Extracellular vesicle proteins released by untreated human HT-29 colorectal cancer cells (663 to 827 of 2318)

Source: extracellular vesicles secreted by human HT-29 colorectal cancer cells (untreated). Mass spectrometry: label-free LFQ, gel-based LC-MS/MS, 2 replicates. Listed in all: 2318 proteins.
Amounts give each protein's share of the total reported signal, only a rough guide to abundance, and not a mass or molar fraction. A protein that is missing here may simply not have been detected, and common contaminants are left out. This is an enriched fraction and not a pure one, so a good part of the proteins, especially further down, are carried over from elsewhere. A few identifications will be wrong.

Tight junction protein 2 (TJP2) [Q9UDY2]: 180 ppm, annotated in: cell junction and adherens junction; Ribosome maturation protein SBDS (SBDS) [Q9Y3A5]: 180 ppm, annotated in: cytoplasm and nucleus; Receptor-type tyrosine-protein phosphatase F (PTPRF) [P10586]: 180 ppm, annotated in: membrane; FACT complex subunit SPT16 (SUPT16H) [Q9Y5B9]: 180 ppm, annotated in: nucleus and chromosome; Proteasome subunit beta type-1 (PSMB1) [P20618]: 180 ppm, annotated in: cytoplasm and nucleus; Urokinase plasminogen activator surface receptor (PLAUR) [Q03405]: 170 ppm, annotated in: cell membrane and cell projection; RNA-splicing ligase RtcB homolog (RTCB) [Q9Y3I0]: 170 ppm, annotated in: nucleus and cytoplasm; Adhesion G protein-coupled receptor E5 (ADGRE5) [P48960]: 170 ppm, annotated in: cell membrane and secreted; Gamma-synuclein (SNCG) [O76070]: 170 ppm, annotated in: cytoplasm and perinuclear region; Large ribosomal subunit protein eL19 (RPL19) [P84098]: 170 ppm, annotated in: cytoplasm; Putative phospholipase B-like 2 (PLBD2) [Q8NHP8]: 170 ppm, annotated in: lysosome; Lactoylglutathione lyase (GLO1) [Q04760]: 170 ppm; Ubiquitin carboxyl-terminal hydrolase 14 (USP14) [P54578]: 170 ppm, annotated in: cytoplasm and cell membrane; F-actin-capping protein subunit alpha-2 (CAPZA2) [P47755]: 170 ppm; Choline transporter-like protein 2 (SLC44A2) [Q8IWA5]: 170 ppm, annotated in: cell membrane and mitochondrion; Large ribosomal subunit protein eL24 (RPL24) [P83731]: 170 ppm, annotated in: cytoplasm; PDZ domain-containing protein GIPC1 (GIPC1) [O14908]: 170 ppm, annotated in: cytoplasm and membrane; Phosphopentomutase (PGM2) [Q96G03]: 170 ppm, annotated in: cytoplasm and cytosol.
Perforin-1 (PRF1) [P14222]: 170 ppm, detected in 1 of 2, annotated in: cytolytic granule and secreted; Small ribosomal subunit protein eS19 (RPS19) [P39019]: 170 ppm, annotated in: cytoplasm and nucleus; BAR/IMD domain-containing adapter protein 2-like 1 (BAIAP2L1) [Q9UHR4]: 170 ppm, annotated in: cytoplasm and cytoskeleton; Ubiquitin carboxyl-terminal hydrolase 5 (USP5) [P45974]: 170 ppm, annotated in: cytoplasm and stress granule; Proteasome subunit alpha type-2 (PSMA2) [P25787]: 170 ppm, annotated in: cytoplasm and nucleus; ATP-binding cassette sub-family C member 3 (ABCC3) [O15438]: 170 ppm, annotated in: basolateral cell membrane and basal cell membrane; Diamine oxidase [copper-containing] (AOC1) [P19801]: 170 ppm, annotated in: secreted and extracellular space; Peroxiredoxin-5, mitochondrial (PRDX5) [P30044]: 160 ppm, annotated in: mitochondrion and cytoplasm; General vesicular transport factor p115 (USO1/DENND4C) [O60763]: 160 ppm, annotated in: cytoplasm and cytosol; Serine protease inhibitor Kazal-type 1 (SPINK1) [P00995]: 160 ppm, annotated in: secreted; Large ribosomal subunit protein uL23 (RPL23A) [P62750]: 160 ppm, annotated in: cytoplasm and nucleus; Glycogen phosphorylase, liver form (PYGL) [P06737]: 160 ppm, annotated in: cytoplasm and cytosol; ADP-sugar pyrophosphatase (NUDT5) [Q9UKK9]: 160 ppm, annotated in: nucleus; Cell surface glycoprotein MUC18 (MCAM) [P43121]: 160 ppm, annotated in: membrane; 6-phosphogluconolactonase (PGLS) [O95336]: 160 ppm, annotated in: cytoplasm; Tyrosine--tRNA ligase, cytoplasmic (YARS1) [P54577]: 160 ppm, annotated in: cytoplasm and nucleus; 26S proteasome non-ATPase regulatory subunit 13 (PSMD13) [Q9UNM6]: 160 ppm; Histone H1.2 (H1-2/H1-1/H1-6) [P16403]: 160 ppm, detected in 1 of 2, annotated in: nucleus and chromosome.
Nuclear mitotic apparatus protein 1 (NUMA1) [Q14980]: 160 ppm, annotated in: nucleus and nucleoplasm; Flavin reductase (NADPH) (BLVRB) [P30043]: 160 ppm, annotated in: cytoplasm; MARCKS-related protein (MARCKSL1) [P49006]: 160 ppm, annotated in: cytoplasm and cytoskeleton; Cytosolic non-specific dipeptidase (CNDP2) [Q96KP4]: 160 ppm, annotated in: cytoplasm; Tetraspanin-6 (TSPAN6) [O43657]: 160 ppm, annotated in: membrane; Abl interactor 1 (ABI1) [Q8IZP0]: 160 ppm, annotated in: cytoplasm and nucleus; 1-phosphatidylinositol 4,5-bisphosphate phosphodiesterase beta-3 (PLCB3) [Q01970]: 160 ppm, annotated in: cytoplasm and membrane; Cysteine and glycine-rich protein 1 (CSRP1) [P21291]: 160 ppm, annotated in: nucleus; Glutamine--tRNA ligase (QARS1) [P47897]: 160 ppm, annotated in: cytoplasm and cytosol; Vimentin (VIM/DES) [P08670]: 160 ppm, detected in 1 of 2, annotated in: cytoplasm and cytoskeleton; Translationally-controlled tumor protein (TPT1/TPT1P8) [P13693]: 160 ppm, annotated in: cytoplasm; EF-hand domain-containing protein D2 (EFHD2/EFHD1) [Q96C19]: 160 ppm, annotated in: membrane raft; Septin-11 (SEPTIN11) [Q9NVA2]: 160 ppm, annotated in: cytoplasm and cytoskeleton; DnaJ homolog subfamily B member 11 (DNAJB11) [Q9UBS4]: 160 ppm, annotated in: endoplasmic reticulum; Myristoylated alanine-rich C-kinase substrate (MARCKS) [P29966]: 160 ppm, annotated in: cell membrane and cytoplasm; Ras-related protein Rab-22A (RAB22A/RAB31) [Q9UL26]: 160 ppm, annotated in: endosome membrane and cell membrane; 116 kDa U5 small nuclear ribonucleoprotein component (EFTUD2) [Q15029]: 160 ppm, annotated in: nucleus; Glucosidase 2 subunit beta (PRKCSH) [P14314]: 160 ppm, annotated in: endoplasmic reticulum.
Flotillin-2 (FLOT2) [Q14254]: 160 ppm, annotated in: cell membrane and membrane; Disks large homolog 1 (DLG1) [Q12959]: 160 ppm, annotated in: cell membrane and basolateral cell membrane; Proteasome subunit beta type-3 (PSMB3) [P49720]: 160 ppm, annotated in: cytoplasm and nucleus; 4-trimethylaminobutyraldehyde dehydrogenase (ALDH9A1) [P49189]: 160 ppm, annotated in: cytoplasm and cytosol; Vacuolar protein sorting-associated protein 4A (VPS4A) [Q9UN37]: 160 ppm, annotated in: late endosome membrane and midbody; Clathrin light chain A (CLTA) [P09496]: 160 ppm, annotated in: cytoplasmic vesicle membrane and membrane; Large ribosomal subunit protein eL22 (RPL22) [P35268]: 160 ppm, annotated in: cytoplasm; Midkine (MDK) [P21741]: 150 ppm, detected in 1 of 2, annotated in: secreted; Epithelial discoidin domain-containing receptor 1 (DDR1/DDR2) [Q08345]: 150 ppm, annotated in: cell membrane and secreted; Cytochrome c (CYCS) [P99999]: 150 ppm, annotated in: mitochondrion; Lupus La protein (SSB) [P05455]: 150 ppm, annotated in: nucleus; Eukaryotic translation initiation factor 4E (EIF4E/EIF4E1B) [P06730]: 150 ppm, annotated in: cytoplasm and p-body; Peripheral plasma membrane protein CASK (CASK) [O14936]: 150 ppm, annotated in: nucleus and cytoplasm; Vesicular integral-membrane protein VIP36 (LMAN2) [Q12907]: 150 ppm, annotated in: endoplasmic reticulum and Golgi; Pro-cathepsin H (CTSH) [P09668]: 150 ppm, annotated in: lysosome; Serine/threonine-protein phosphatase PP1-beta catalytic subunit (PPP1CB) [P62140]: 150 ppm, annotated in: cytoplasm and nucleus; Glutaminyl-peptide cyclotransferase (QPCT) [Q16769]: 150 ppm, annotated in: secreted; AP-2 complex subunit alpha-1 (AP2A1) [O95782]: 150 ppm, annotated in: cell membrane and membrane.
Small nuclear ribonucleoprotein Sm D3 (SNRPD3) [P62318]: 150 ppm, annotated in: cytoplasm and cytosol; Phosphoglucomutase-1 (PGM1) [P36871]: 150 ppm, annotated in: cytoplasm; Interleukin enhancer-binding factor 2 (ILF2) [Q12905]: 150 ppm, annotated in: nucleus and nucleolus; Nectin-2 (NECTIN2) [Q92692]: 150 ppm, annotated in: cell membrane; Probable ATP-dependent RNA helicase DDX5 (DDX5) [P17844]: 150 ppm, annotated in: nucleus and nucleolus; Leucine-rich repeat-containing protein 57 (LRRC57) [Q8N9N7]: 150 ppm, annotated in: membrane; Translin (TSN) [Q15631]: 150 ppm, annotated in: cytoplasm and nucleus; GDP-mannose 4,6 dehydratase (GMDS) [O60547]: 150 ppm; Stress-70 protein, mitochondrial (HSPA9) [P38646]: 150 ppm, annotated in: mitochondrion and nucleus; Beta-1-syntrophin (SNTB1) [Q13884]: 150 ppm, annotated in: cell membrane and sarcolemma; Eukaryotic translation initiation factor 2A (EIF2A) [Q9BY44]: 150 ppm; 26S proteasome regulatory subunit 10B (PSMC6) [P62333]: 150 ppm, annotated in: cytoplasm and nucleus; Semaphorin-3B (SEMA3B) [Q13214]: 150 ppm, annotated in: secreted and endoplasmic reticulum; Aldo-keto reductase family 1 member A1 (AKR1A1) [P14550]: 150 ppm, annotated in: cytoplasm and cytosol; Protein NDRG3 (NDRG3) [Q9UGV2]: 140 ppm; ATP-dependent RNA helicase DDX3X (DDX3X/DDX3Y/DDX4) [O00571]: 140 ppm, annotated in: cell membrane and nucleus; Stalled ribosome sensor GCN1 (GCN1) [Q92616]: 140 ppm, annotated in: cytoplasm; Serine/arginine-rich splicing factor 1 (SRSF1) [Q07955]: 140 ppm, annotated in: cytoplasm and nucleus.
FERM, ARHGEF and pleckstrin domain-containing protein 1 (FARP1) [Q9Y4F1]: 140 ppm, annotated in: cell membrane and synapse; 26S proteasome non-ATPase regulatory subunit 6 (PSMD6) [Q15008]: 140 ppm; Membrane cofactor protein (CD46) [P15529]: 140 ppm, annotated in: cytoplasmic vesicle and secretory vesicle; Serine/arginine-rich splicing factor 7 (SRSF7) [Q16629]: 140 ppm, annotated in: nucleus and cytoplasm; Cysteine-rich protein 2 (CRIP2) [P52943]: 140 ppm; H/ACA ribonucleoprotein complex subunit DKC1 (DKC1) [O60832]: 140 ppm, annotated in: nucleus and nucleolus; Protocadherin-1 (PCDH1) [Q08174]: 140 ppm, annotated in: cell junction and cell membrane; Guanine deaminase (GDA) [Q9Y2T3]: 140 ppm, detected in 1 of 2; 26S proteasome regulatory subunit 6B (PSMC4) [P43686]: 140 ppm, annotated in: cytoplasm and nucleus; ATP-dependent RNA helicase DDX1 (DDX1) [Q92499]: 140 ppm, annotated in: nucleus and cytoplasm; Epidermal growth factor receptor kinase substrate 8 (EPS8) [Q12929]: 140 ppm, annotated in: cytoplasm and cell cortex; Protein phosphatase 3 catalytic subunit alpha (PPP3CA) [Q08209]: 140 ppm, annotated in: cytoplasm and cell membrane; V-type proton ATPase catalytic subunit A (ATP6V1A) [P38606]: 140 ppm, annotated in: cytoplasm and cytosol; Interferon-induced transmembrane protein 1 (IFITM1/IFITM2/IFITM3) [P13164]: 140 ppm, annotated in: cell membrane and lysosome; RNA-binding protein FUS (FUS) [P35637]: 140 ppm, annotated in: nucleus; Amidophosphoribosyltransferase (PPAT) [Q06203]: 140 ppm; DnaJ homolog subfamily C member 3 (DNAJC3) [Q13217]: 140 ppm, annotated in: endoplasmic reticulum; ELAV-like protein 1 (ELAVL1/ELAVL2/ELAVL4) [Q15717]: 140 ppm, annotated in: cytoplasm and nucleus.
Claudin-4 (CLDN4) [O14493]: 140 ppm, annotated in: cell junction and tight junction; Syntaxin-binding protein 3 (STXBP3) [O00186]: 140 ppm, annotated in: cytoplasm and cytosol; Proteasome assembly chaperone 2 (PSMG2) [Q969U7]: 140 ppm, annotated in: nucleus; Mitotic checkpoint protein BUB3 (BUB3) [O43684]: 140 ppm, annotated in: nucleus and chromosome; Leucine-rich alpha-2-glycoprotein (LRG1) [P02750]: 140 ppm, annotated in: secreted; KH domain-containing, RNA-binding, signal transduction-associated protein 1 (KHDRBS1/KHDRBS2) [Q07666]: 140 ppm, annotated in: nucleus and cytoplasm; Retinoic acid-induced protein 3 (GPRC5A) [Q8NFJ5]: 140 ppm, annotated in: cell membrane and cytoplasmic vesicle membrane; Importin subunit alpha-1 (KPNA2) [P52292]: 140 ppm, annotated in: cytoplasm and nucleus; 26S proteasome regulatory subunit 8 (PSMC5) [P62195]: 140 ppm, annotated in: cytoplasm and nucleus; U5 small nuclear ribonucleoprotein 200 kDa helicase (SNRNP200) [O75643]: 140 ppm, annotated in: nucleus; Protein LRATD2 (LRATD2) [Q96KN1]: 140 ppm; Citron Rho-interacting kinase (CIT) [O14578]: 140 ppm, detected in 1 of 2, annotated in: cytoplasm; UMP-CMP kinase (CMPK1) [P30085]: 140 ppm, annotated in: nucleus and cytoplasm; Coatomer subunit gamma-1 (COPG1) [Q9Y678]: 140 ppm, annotated in: cytoplasm and Golgi; DNA replication licensing factor MCM4 (MCM4) [P33991]: 140 ppm, annotated in: nucleus and chromosome; ATP-binding cassette sub-family E member 1 (ABCE1) [P61221]: 140 ppm, annotated in: cytoplasm and mitochondrion; Tetraspanin-1 (TSPAN1) [O60635]: 140 ppm, annotated in: cell membrane and lysosome; Eukaryotic translation initiation factor 3 subunit E (EIF3E) [P60228]: 140 ppm, annotated in: cytoplasm and nucleus.
Calcium/calmodulin-dependent protein kinase type II subunit delta (CAMK2D) [Q13557]: 140 ppm, annotated in: cell membrane and sarcolemma; Tyrosine-protein kinase SYK (SYK/ZAP70/ANKK1) [P43405]: 130 ppm, detected in 1 of 2, annotated in: cell membrane and cytoplasm; Proteasome activator complex subunit 3 (PSME3) [P61289]: 130 ppm, annotated in: nucleus and cytoplasm; Heterogeneous nuclear ribonucleoprotein A/B (HNRNPAB) [Q99729]: 130 ppm, annotated in: nucleus and cytoplasm; Retinoic acid receptor responder protein 1 (RARRES1) [P49788]: 130 ppm, annotated in: membrane and secreted; Thymidylate kinase (DTYMK) [P23919]: 130 ppm; Dynamin-2 (DNM2) [P50570]: 130 ppm, annotated in: cytoplasm and cytoskeleton; DNA replication licensing factor MCM2 (MCM2) [P49736]: 130 ppm, annotated in: nucleus and chromosome; Quinone oxidoreductase (CRYZ) [Q08257]: 130 ppm, annotated in: cytoplasm; ADP-ribosylation factor 4 (ARF4) [P18085]: 130 ppm, annotated in: Golgi and membrane; CD166 antigen (ALCAM) [Q13740]: 130 ppm, annotated in: cell membrane and cell projection; Metalloproteinase inhibitor 2 (TIMP2) [P16035]: 130 ppm, annotated in: secreted; High mobility group protein B2 (HMGB2) [P26583]: 130 ppm, annotated in: nucleus and chromosome; N-acetylneuraminate-9-phosphate synthase (NANS) [Q9NR45]: 130 ppm; CMP-N-acetylneuraminate-beta-galactosamide-alpha-2,3-sialyltransferase 1 (ST3GAL1) [Q11201]: 130 ppm, annotated in: Golgi and secreted; Chondroitin sulfate proteoglycan 4 (CSPG4) [Q6UVK1]: 130 ppm, annotated in: cell membrane and apical cell membrane; Asparagine--tRNA ligase, cytoplasmic (NARS1) [O43776]: 130 ppm, annotated in: cytoplasm; Endoplasmic reticulum resident protein 44 (ERP44) [Q9BS26]: 130 ppm, annotated in: endoplasmic reticulum.
Band 4.1-like protein 1 (EPB41L1) [Q9H4G0]: 130 ppm, annotated in: cytoplasm and cytoskeleton; Hsc70-interacting protein (ST13/ST13P5/ST13P4) [P50502]: 130 ppm, annotated in: cytoplasm; Reticulon-3 (RTN3) [O95197]: 130 ppm, annotated in: endoplasmic reticulum and Golgi; Methionine--tRNA ligase, cytoplasmic (MARS1) [P56192]: 130 ppm, annotated in: cytoplasm and cytosol; Cullin-1 (CUL1) [Q13616]: 130 ppm; Superoxide dismutase [Cu-Zn] (SOD1) [P00441]: 130 ppm, annotated in: cytoplasm and nucleus; Small nuclear ribonucleoprotein-associated proteins B and B' (SNRPB/SNRPN) [P14678]: 130 ppm, annotated in: cytoplasm and cytosol; Putative histone H2B type 2-D (H2BC19P/H2BC20P) [Q6DRA6]: 130 ppm, detected in 1 of 2, annotated in: nucleus and chromosome; Acid sphingomyelinase-like phosphodiesterase 3b (SMPDL3B) [Q92485]: 130 ppm, annotated in: secreted and cell membrane; Spermine synthase (SMS) [P52788]: 130 ppm; Heterogeneous nuclear ribonucleoprotein R (HNRNPR) [O43390]: 130 ppm, annotated in: nucleus and microsome; Laminin subunit beta-1 (LAMB1) [P07942]: 130 ppm, annotated in: secreted and extracellular space; Semaphorin-3C (SEMA3C) [Q99985]: 130 ppm, annotated in: secreted; Histone-binding protein RBBP7 (RBBP7) [Q16576]: 120 ppm, annotated in: nucleus; Serine/threonine-protein kinase 24 (STK24) [Q9Y6E0]: 120 ppm, annotated in: cytoplasm and nucleus; Bone marrow stromal antigen 2 (BST2) [Q10589]: 120 ppm, annotated in: Golgi and cell membrane; Nucleoside diphosphate kinase A (NME1) [P15531]: 120 ppm, annotated in: cytoplasm and nucleus; Heterogeneous nuclear ribonucleoprotein U-like protein 1 (HNRNPUL1) [Q9BUJ2]: 120 ppm, annotated in: nucleus.
Thimet oligopeptidase (THOP1) [P52888]: 120 ppm, annotated in: cytoplasm; Ras-related protein Rap-1A (RAP1A) [P62834]: 120 ppm, annotated in: cell membrane and cytoplasm; Glutathione reductase, mitochondrial (GSR) [P00390]: 120 ppm, annotated in: mitochondrion and cytoplasm.